**Binding partners of the RPAP3 S87D phospho-mimic versus wild-type RPAP3 in human HEK293T cells**

RPAP3, a core subunit of the PAQosome co-chaperone, is phosphorylated at several serine residues. Substituting serine 87 with aspartate mimics permanent phosphorylation at that site. 3xFLAG-tagged RPAP3 S87D and wild-type RPAP3 were expressed in HEK293T cells and affinity-purified on anti-FLAG beads to compare what they bind.

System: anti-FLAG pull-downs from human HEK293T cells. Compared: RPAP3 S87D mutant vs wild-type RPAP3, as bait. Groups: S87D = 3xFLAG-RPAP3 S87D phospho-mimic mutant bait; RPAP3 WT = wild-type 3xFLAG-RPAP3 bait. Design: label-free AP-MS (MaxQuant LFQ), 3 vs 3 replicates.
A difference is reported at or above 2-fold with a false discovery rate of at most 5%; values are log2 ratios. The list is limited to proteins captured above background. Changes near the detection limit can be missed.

Of 247 proteins tested, none was higher and 4 lower in “S87D” than in “RPAP3 WT”.

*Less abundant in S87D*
RPL19: -1.8, 3/3 agree; H3C15: -1.4, 3/3 agree; RPLP2: -1.3, 3/3 agree; RPL3: -1.2, 3/3 agree.

A few proteins pass the test for a difference between the mutant and wild-type purifications. All of them, ribosomal proteins and histone H3.2, are recovered less with the phospho-mimic. The mutant bait was recovered at a level similar to wild-type.